**Fascin (5578659), Aedes aegypti**

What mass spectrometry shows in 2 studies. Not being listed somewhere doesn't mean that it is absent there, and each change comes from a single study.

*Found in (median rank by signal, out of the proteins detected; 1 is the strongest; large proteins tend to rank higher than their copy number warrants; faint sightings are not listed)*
• embryo (Aedes aegypti with Wolbachia pipientis)  rank 400 of 1000 (1 study)
• testis (Aedes aegypti with Wolbachia pipientis)  rank 1000 of 2400 (1 study)
• Aag-2 cells  rank 810 of 1400 (1 study)
• Aag-2 cells (Aedes aegypti with Chikungunya virus)  rank 760 of 1300 (1 study)